Title: Pex6, Peroxin 6, isoform D, Drosophila melanogaster

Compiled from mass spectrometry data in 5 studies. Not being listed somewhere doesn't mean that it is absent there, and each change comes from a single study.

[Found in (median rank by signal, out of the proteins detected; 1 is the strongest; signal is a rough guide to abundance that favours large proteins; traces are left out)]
larva: rank 3000 of 5100 (2 studies, 2800 to 3200)
whole body: rank 3000 of 4400 (2 studies, 1300 to 4700)
prepupa: rank 4500 of 6900 (1 study)

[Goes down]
indirect flight muscles of adult Drosophila melanogaster; salm knockdown vs wild type: 2.6× (n=2)